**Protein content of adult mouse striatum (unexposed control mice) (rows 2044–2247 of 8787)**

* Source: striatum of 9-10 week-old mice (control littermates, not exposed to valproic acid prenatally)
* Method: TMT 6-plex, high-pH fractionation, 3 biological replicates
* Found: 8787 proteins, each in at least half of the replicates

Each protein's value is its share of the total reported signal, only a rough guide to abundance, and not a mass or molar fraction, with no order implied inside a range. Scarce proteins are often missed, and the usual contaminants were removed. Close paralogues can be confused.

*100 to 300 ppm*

| gene name | protein name |
| --- | --- |
| Abca2 | ATP-binding cassette sub-family A member 2 |
| Abcf1 | ATP-binding cassette sub-family F member 1 |
| Abl2 | Tyrosine-protein kinase ABL2 |
| Ablim3 | Actin-binding LIM protein 3 |
| Acaa1a | 3-ketoacyl-CoA thiolase A, peroxisomal |
| Acad8 | Isobutyryl-CoA dehydrogenase, mitochondrial |
| Acss2 | Acetyl-coenzyme A synthetase, cytoplasmic |
| Adgrb1 | Adhesion G protein-coupled receptor B1 |
| Adgrb2 | Adhesion G protein-coupled receptor B2 |
| Adnp | Activity-dependent neuroprotector homeobox protein |
| Agfg1 | Arf-GAP domain and FG repeat-containing protein 1 |
| Agpat4 | 1-acyl-sn-glycerol-3-phosphate acyltransferase delta |
| Ankrd17 | Ankyrin repeat domain-containing protein 17 |
| Apc2 | Adenomatous polyposis coli protein 2 |
| Aqp4 | Aquaporin-4 |
| Arfip2 | Arfaptin-2 |
| Arhgap12 | Rho GTPase-activating protein 12 |
| Arhgap20 | Rho GTPase-activating protein 20 |
| Arhgdib | Rho GDP-dissociation inhibitor 2 |
| Arid1b | AT-rich interactive domain-containing protein 1B |
| Arvcf | Splicing regulator ARVCF |
| Atpaf1 | ATP synthase mitochondrial F1 complex assembly factor 1 |
| Atxn2 | Ataxin-2 |
| Bag5 | BAG family molecular chaperone regulator 5 |
| Baiap3 | BAI1-associated protein 3 |
| Bcl11b | B-cell lymphoma/leukemia 11B |
| Brox | BRO1 domain-containing protein BROX |
| Cadm1 | Cell adhesion molecule 1 |
| Cars2 | Probable cysteine--tRNA ligase, mitochondrial |
| Cbarp | Voltage-dependent calcium channel beta subunit-associated regulatory protein |
| Cbx3 | Chromobox protein homolog 3 |
| Cbx5 | Chromobox protein homolog 5 |
| Cc2d1b | Coiled-coil and C2 domain-containing protein 1B |
| Ccdc51 | Mitochondrial potassium channel |
| Cdc73 | Parafibromin |
| Cdh10 | Cadherin-10 |
| Cenpv | Centromere protein V |
| Chat | Choline O-acetyltransferase |
| Clint1 | Clathrin interactor 1 |
| Clptm1 | Putative lipid scramblase CLPTM1 |
| Cmas | N-acylneuraminate cytidylyltransferase |
| Cmtr1 | Cap-specific mRNA (nucleoside-2'-O-)-methyltransferase 1 |
| Cnn3 | Calponin-3 |
| Cntnap4 | Contactin-associated protein-like 4 |
| Cobl | Protein cordon-bleu |
| Col4a2 | Collagen alpha-2(IV) chain |
| Cops6 | COP9 signalosome complex subunit 6 |
| Cpd | Carboxypeptidase D |
| Cpne4 | Copine-4 |
| Cpsf1 | Cleavage and polyadenylation specificity factor subunit 1 |
| Cpsf7 | Cleavage and polyadenylation specificity factor subunit 7 |
| Cpt1c | Palmitoyl thioesterase CPT1C |
| Cpt2 | Carnitine O-palmitoyltransferase 2, mitochondrial |
| Creld1 | Protein disulfide isomerase Creld1 |
| Crocc2 | Ciliary rootlet coiled-coil protein 2 |
| Csnk2b | Casein kinase II subunit beta |
| Cyb5r1 | NADH-cytochrome b5 reductase 1 |
| Cyth1 | Cytohesin-1 |
| Dagla | Diacylglycerol lipase-alpha |
| Dctn6 | Dynactin subunit 6 |
| Ddx42 | ATP-dependent RNA helicase DDX42 |
| Dennd5a | DENN domain-containing protein 5A |
| Dgkq | Diacylglycerol kinase theta |
| Dnajc10 | DnaJ homolog subfamily C member 10 |
| Drg2 | Developmentally-regulated GTP-binding protein 2 |
| Dtd1 | D-aminoacyl-tRNA deacylase 1 |
| Ech1 | Delta(3,5)-Delta(2,4)-dienoyl-CoA isomerase, mitochondrial |
| Eml5 | Echinoderm microtubule-associated protein-like 5 |
| Epb41 | Protein 4.1 |
| Epm2aip1 | EPM2A-interacting protein 1 |
| Erp29 | Endoplasmic reticulum resident protein 29 |
| Esyt1 | Extended synaptotagmin-1 |
| Evl | Ena/VASP-like protein |
| Fam120c | Constitutive coactivator of PPAR-gamma-like protein 2 |
| Fat3 | Protocadherin Fat 3 |
| Fkbp8 | Peptidyl-prolyl cis-trans isomerase FKBP8 |
| Folh1 | Glutamate carboxypeptidase 2 |
| Gdpd1 | Lysophospholipase D GDPD1 |
| Gemin5 | Gem-associated protein 5 |
| Gfpt1 | Glutamine--fructose-6-phosphate aminotransferase [isomerizing] 1 |
| Gja1 | Gap junction alpha-1 protein |
| Gmpr2 | GMP reductase 2 |
| Gng12 | Guanine nucleotide-binding protein G(I)/G(S)/G(O) subunit gamma-12 |
| Gorasp2 | Golgi reassembly-stacking protein 2 |
| Gramd1b | Protein Aster-B |
| Grik3 | Glutamate receptor ionotropic, kainate 3 |
| Grin2a | Glutamate receptor ionotropic, NMDA 2A |
| Gsta4 | Glutathione S-transferase A4 |
| Guk1 | Guanylate kinase |
| Hacd3 | Very-long-chain (3R)-3-hydroxyacyl-CoA dehydratase 3 |
| Hars2 | Histidine--tRNA ligase, mitochondrial |
| Hcn2 | Potassium/sodium hyperpolarization-activated cyclic nucleotide-gated channel 2 |
| Herc4 | Probable E3 ubiquitin-protein ligase HERC4 |
| Hivep2 | Transcription factor HIVEP2 |
| Hook1 | Protein Hook homolog 1 |
| Hsd17b10 | 3-hydroxyacyl-CoA dehydrogenase type-2 |
| Hsdl1 | Inactive hydroxysteroid dehydrogenase-like protein 1 |
| Impact | Protein IMPACT |
| Isyna1 | Inositol-3-phosphate synthase 1 |
| Itga1 | Integrin alpha-1 |
| Kcna4 | Potassium voltage-gated channel subfamily A member 4 |
| Kcnh1 | Voltage-gated delayed rectifier potassium channel KCNH1 |
| Kif1b | Kinesin-like protein KIF1B |
| Kpna3 | Importin subunit alpha-4 |
| L2hgdh | L-2-hydroxyglutarate dehydrogenase, mitochondrial |
| Lama4 | Laminin subunit alpha-4 |
| Lin7c | Protein lin-7 homolog C |
| Lmtk3 | Serine/threonine-protein kinase LMTK3 |
| Lrsam1 | E3 ubiquitin-protein ligase LRSAM1 |
| Magi3 | Membrane-associated guanylate kinase, WW and PDZ domain-containing protein 3 |
| Mapre1 | Microtubule-associated protein RP/EB family member 1 |
| Mat2b | Methionine adenosyltransferase 2 subunit beta |
| Mcf2l | Guanine nucleotide exchange factor DBS |
| Mgll | Monoglyceride lipase |
| Mia2 | Melanoma inhibitory activity protein 2 |
| Mpc1 | Mitochondrial pyruvate carrier 1 |
| Mpp1 | 55 kDa erythrocyte membrane protein |
| Mrps35 | Small ribosomal subunit protein mS35 |
| Mta1 | Metastasis-associated protein MTA1 |
| Mtx2 | Metaxin-2 |
| Ncoa7 | Nuclear receptor coactivator 7 |
| Ncor1 | Nuclear receptor corepressor 1 |
| Ndel1 | Nuclear distribution protein nudE-like 1 |
| Ndufs5 | NADH dehydrogenase [ubiquinone] iron-sulfur protein 5 |
| Nell2 | Protein kinase C-binding protein NELL2 |
| Nhsl2 | NHS-like protein 2 |
| Nsun2 | RNA cytosine C(5)-methyltransferase NSUN2 |
| Nucb1 | Nucleobindin-1 |
| Pafah1b2 | Platelet-activating factor acetylhydrolase IB subunit alpha2 |
| Pank4 | 4'-phosphopantetheine phosphatase |
| Pard3 | Partitioning defective 3 homolog |
| Pde4d | 3',5'-cyclic-AMP phosphodiesterase 4D |
| Pdp1 | [Pyruvate dehydrogenase [acetyl-transferring]]-phosphatase 1, mitochondrial |
| Pds5a | Sister chromatid cohesion protein PDS5 homolog A |
| Pea15 | Astrocytic phosphoprotein PEA-15 |
| Pfas | Phosphoribosylformylglycinamidine synthase |
| Pip5k1a | Phosphatidylinositol 4-phosphate 5-kinase type-1 alpha |
| Plch2 | 1-phosphatidylinositol 4,5-bisphosphate phosphodiesterase eta-2 |
| Plin3 | Perilipin-3 |
| Plpbp | Pyridoxal phosphate homeostasis protein |
| Pmm2 | Phosphomannomutase 2 |
| Ppm1g | Protein phosphatase 1G |
| Ppp6r2 | Serine/threonine-protein phosphatase 6 regulatory subunit 2 |
| Ppp6r3 | Serine/threonine-protein phosphatase 6 regulatory subunit 3 |
| Prkag2 | 5'-AMP-activated protein kinase subunit gamma-2 |
| Prrt3 | Proline-rich transmembrane protein 3 |
| Ptges3 | Prostaglandin E synthase 3 |
| Ptprj | Receptor-type tyrosine-protein phosphatase eta |
| Puf60 | Poly(U)-binding-splicing factor PUF60 |
| Pum1 | Pumilio homolog 1 |
| Purb | Transcriptional regulator protein Pur-beta |
| Ralbp1 | RalA-binding protein 1 |
| Rangap1 | Ran GTPase-activating protein 1 |
| Rars2 | Probable arginine--tRNA ligase, mitochondrial |
| Rbsn | Rabenosyn-5 |
| Rgs14 | Regulator of G-protein signaling 14 |
| Rgs7bp | Regulator of G-protein signaling 7-binding protein |
| Rmnd1 | Required for meiotic nuclear division protein 1 homolog |
| Rnf14 | E3 ubiquitin-protein ligase RNF14 |
| RO60 | RNA-binding protein Ro60 |
| Rogdi | Protein rogdi homolog |
| Rpap3 | RNA polymerase II-associated protein 3 |
| Rpl30 | Large ribosomal subunit protein eL30 |
| Rpl9 | Large ribosomal subunit protein uL6 |
| Rpn2 | Dolichyl-diphosphooligosaccharide--protein glycosyltransferase subunit 2 |
| Rpsa | Small ribosomal subunit protein uS2 |
| Rras2 | Ras-related protein R-Ras2 |
| Scyl1 | N-terminal kinase-like protein |
| Sec23ip | SEC23-interacting protein |
| Sema4d | Semaphorin-4D |
| Sepsecs | O-phosphoseryl-tRNA(Sec) selenium transferase |
| Slc12a6 | Solute carrier family 12 member 6 |
| Slc17a6 | Vesicular glutamate transporter 2 |
| Slc25a27 | Mitochondrial uncoupling protein 4 |
| Snx4 | Sorting nexin-4 |
| Srsf3 | Serine/arginine-rich splicing factor 3 |
| Stag2 | Cohesin subunit SA-2 |
| Stam | Signal transducing adapter molecule 1 |
| Strbp | Spermatid perinuclear RNA-binding protein |
| Supt6h | Transcription elongation factor SPT6 |
| Supv3l1 | ATP-dependent RNA helicase SUPV3L1, mitochondrial |
| Tcf20 | Transcription factor 20 |
| Tdrd7 | Tudor domain-containing protein 7 |
| Tdrkh | Tudor and KH domain-containing protein |
| Tecpr1 | Tectonin beta-propeller repeat-containing protein 1 |
| Tial1 | Nucleolysin TIAR |
| Tkfc | Triokinase/FMN cyclase |
| Tnpo2 | Transportin-2 |
| Trappc11 | Trafficking protein particle complex subunit 11 |
| Ttc9 | Tetratricopeptide repeat protein 9A |
| Twf2 | Twinfilin-2 |
| U2af2 | Splicing factor U2AF 65 kDa subunit |
| Uap1l1 | UDP-N-acetylhexosamine pyrophosphorylase-like protein 1 |
| Uba3 | NEDD8-activating enzyme E1 catalytic subunit |
| Ubr3 | E3 ubiquitin-protein ligase UBR3 |
| Usp4 | Ubiquitin carboxyl-terminal hydrolase 4 |
| Vps41 | Vacuolar protein sorting-associated protein 41 homolog |
| Vwa5a | von Willebrand factor A domain-containing protein 5A |
| Washc4 | WASH complex subunit 4 |
| Wbp11 | WW domain-binding protein 11 |
| Wwp1 | NEDD4-like E3 ubiquitin-protein ligase WWP1 |
| Xpo5 | Exportin-5 |
| Ykt6 | Synaptobrevin homolog YKT6 |
| Znf512 | Zinc finger protein 512 |